# TMEM199 (Uncharacterized protein), Gallus gallus

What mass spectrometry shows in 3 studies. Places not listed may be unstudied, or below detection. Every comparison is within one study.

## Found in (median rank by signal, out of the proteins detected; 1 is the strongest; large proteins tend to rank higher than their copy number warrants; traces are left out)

- midbrain [#2900 of 5800 (1 study)]
- brain [#4000 of 6300 (1 study)]

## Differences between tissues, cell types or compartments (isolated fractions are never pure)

- Gallus gallus embryo cells; migrasomes (collagen) vs cell body: 1.4× lower (n=3)
- Gallus gallus embryo cells; migrasomes (trypsin) vs cell body: 1.4× lower (n=2)